# Zinc finger and SCAN domain-containing protein 12 (ZSCAN12), Homo sapiens

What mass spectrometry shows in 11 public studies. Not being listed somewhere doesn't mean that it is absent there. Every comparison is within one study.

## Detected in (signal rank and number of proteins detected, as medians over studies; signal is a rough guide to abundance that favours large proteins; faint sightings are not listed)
induced pluripotent stem cells — #4500 of 7900 (2 studies, 3800 to 5100)
HEK293T cells — #4800 of 7800 (1 study)
HEK293 cells — #7500 of 11000 (1 study)

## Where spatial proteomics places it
nucleus — NCI-H2009 cells, HEK293 cells

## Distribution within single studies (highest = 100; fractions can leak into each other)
SEM cells 100, HPB-ALL cells 98, KOPN-8 cells 96, MHH-CALL-4 cells 96, down to MOLT-4 cells 17

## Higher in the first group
iPSC 201B7 vs parental dermal fibroblasts — human induced pluripotent stem cells 201B7 vs human dermal fibroblasts HDF1388 in culture — quantified only in iPSC (n=3)
day 28 of neuronal differentiation vs undifferentiated iPSCs — human KOLF2.1J iPSCs differentiated into neurons in culture — 6.4x (n=5)
large cell neuroendocrine carcinoma vs adenocarcinoma — early-stage non-small cell lung cancer tumours — 1.5x (n=10)

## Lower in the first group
gefitinib (48 h) vs untreated, both with control siRNA — human A431 epidermoid carcinoma cells — 1.4x (n=3)
MLN4924 (2 µM, 24 h) vs DMSO — human HEK293T cells — 1.7x (n=3)
induced hepatocytes vs iPSCs, both control — induced hepatocytes differentiated from human iPSCs in culture vs human induced pluripotent stem cells — quantified only in iPSC control (n=5)
H2O2 (60 min) vs untreated — chromatin fraction of human U2OS cells — quantified only in untreated (n=4)